Title: Ndufs7, NADH dehydrogenase [ubiquinone] iron-sulfur protein 7, mitochondrial in Rattus norvegicus

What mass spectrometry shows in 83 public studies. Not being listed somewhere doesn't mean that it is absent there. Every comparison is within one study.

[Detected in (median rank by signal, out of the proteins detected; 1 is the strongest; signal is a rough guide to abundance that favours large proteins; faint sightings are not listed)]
* kidney tubules [#110 of 5900 (1 study)]
* glomerulus [#200 of 6200 (1 study)]
* left ventricle [#230 of 5400 (1 study)]
* right ventricle [#260 of 5300 (1 study)]
* heart left ventricle [#240 of 3000 (4 studies, 210 to 500)]
* heart [#200 of 2100 (9 studies, middle half 200 to 260)]
* spinal cord [#390 of 6700 (2 studies, 89 to 690)]
* left atrium [#490 of 5600 (1 study)]
* right atrium [#510 of 5700 (1 study)]
* medial prefrontal cortex [#490 of 4500 (1 study)]
* cerebellar white matter [#510 of 4900 (1 study)]
* cerebellum molecular layer [#540 of 5100 (1 study)]
* spermatocytes [#530 of 4300 (1 study)]
* kidney [#640 of 6200 (4 studies, 300 to 1000)]
* brain [#500 of 3600 (4 studies, 460 to 630)]
* plantaris muscle [#280 of 1100 (1 study)]
* atrial cardiomyocytes [#560 of 4400 (1 study)]
* spinal dorsal horn [#350 of 1700 (1 study)]
* primary hepatocytes [#430 of 2200 (1 study)]
* nucleus accumbens [#740 of 5900 (2 studies, 540 to 940)]
* spermatids [#630 of 4200 (1 study)]
* neocortex [#590 of 3300 (1 study)]
* tibialis anterior muscle [#270 of 640 (1 study)]
* submandibular gland [#750 of 4700 (1 study)]
* Sertoli cells [#740 of 4400 (1 study)]
* medial amygdala [#830 of 4500 (1 study)]
* INS-1E cells [#990 of 6300 (2 studies, 710 to 1300)]
* primitive heart tube [#1100 of 7100 (1 study)]
* hippocampus [#860 of 4400 (9 studies, middle half 470 to 950)]
* ovary [#640 of 2400 (1 study)]
* cochlea [#590 of 2000 (1 study)]
* cardiomyocytes [#980 of 4000 (3 studies, 880 to 1200)]
* cortical neurons [#1100 of 4700 (1 study)]
* liver [#940 of 3600 (8 studies, middle half 920 to 1100)]
* skeletal muscle [#920 of 3400 (1 study)]
* INS-1 cells [#1200 of 5000 (1 study)]
* cultured neuronal cells [#1500 of 6300 (1 study)]
* heart primordium [#1600 of 7200 (1 study)]
* frontal cortex [#1600 of 5800 (2 studies, 1300 to 1800)]
* ependymal cells [#690 of 1100 (1 study)]
* neurointermediate lobe of pituitary [#1900 of 7400 (2 studies)]
* blood [#830 of 1400 (1 study)]
* oligodendrocyte precursor cells [#1400 of 3400 (1 study)]
* NR8383 cells [#2000 of 6000 (1 study)]
* RCS cells [#1500 of 3400 (1 study)]
* bone marrow mesenchymal stromal cells [#2200 of 7300 (1 study)]
* cardiac fibroblasts [#1500 of 2800 (1 study)]
* thymus [#1800 of 3800 (1 study)]
* PC12 cells [#1700 of 3600 (1 study)]
* cardiomyocyte-neuron co-culture [#1500 of 2500 (1 study)]
* trigeminal ganglion [#2100 of 4800 (1 study)]
* R28 cells [#2100 of 4200 (1 study)]
* lung [#2800 of 7600 (2 studies, 2200 to 3400)]
* testis [#2300 of 4400 (2 studies, 1400 to 3200)]
* astrocytes [#2500 of 3700 (1 study)]

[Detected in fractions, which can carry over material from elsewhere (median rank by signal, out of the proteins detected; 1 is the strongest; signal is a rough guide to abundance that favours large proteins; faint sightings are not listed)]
* right ventricle, mitochondria [#83 of 2500 (1 study)]
* INS-1E cells, nucleus [#200 of 9300 (1 study)]
* heart, mitochondria [#160 of 790 (1 study)]
* INS-1E cells, membranes [#590 of 9300 (1 study)]
* liver, microsomes [#520 of 5400 (1 study)]
* kidney, mitochondria [#240 of 810 (1 study)]
* frontal cortex, synaptosomes [#1000 of 6700 (1 study)]
* hippocampus, synaptoneurosomes [#820 of 3800 (1 study)]
* striatum, membranes [#720 of 2400 (1 study)]
* L6 myoblasts, membranes [#1400 of 6200 (1 study)]

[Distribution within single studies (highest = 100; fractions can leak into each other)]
* left ventricle 100, right ventricle 69, left atrium 32, right atrium 21
* kidney 100, skeletal muscle 87, testis 17, lung 14
* brain 100, kidney 91, liver 42, testis 27
* fractions of INS-1E cells: nucleus 100, membranes 19, whole 14

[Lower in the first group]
* angiotumoroid (tumor cells plus microvascular fragments) vs tumor cell spheroid, in angiotumoroids of primary rat breast tumor cells co-cultured with adipose-derived microvascular fragments in low-attachment culture vs spheroids of primary rat breast tumor cells grown in low-attachment culture: 3x (n=4)
* angiotumoroid (tumor cells plus microvascular fragments) vs microvascular fragment spheroid, in angiotumoroids of primary rat breast tumor cells co-cultured with adipose-derived microvascular fragments in low-attachment culture vs spheroids of rat adipose-derived microvascular fragments grown in low-attachment culture: 1.9x (n=4)

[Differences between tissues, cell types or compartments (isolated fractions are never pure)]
* brain vs liver, in Rattus norvegicus: 2.4x higher (n=3)
* cardiac fibroblasts vs cardiomyocytes, in Rattus norvegicus: 2.3x lower (n=3)
* nucleus vs total lysate, in Rattus norvegicus INS-1E cells: 6.5x higher (n=3)
* kidney vs liver, in Rattus norvegicus: 2.1x higher (n=3)
* left atrium vs left ventricle, in heart tissue of rats: 3.1x lower (n=3)
* lung vs kidney, in Rattus norvegicus: 7.6x lower (n=4)
* right atrium vs right ventricle, in heart tissue of rats: 3.1x lower (n=3)
* testis vs kidney, in Rattus norvegicus: 5.3x lower (n=4)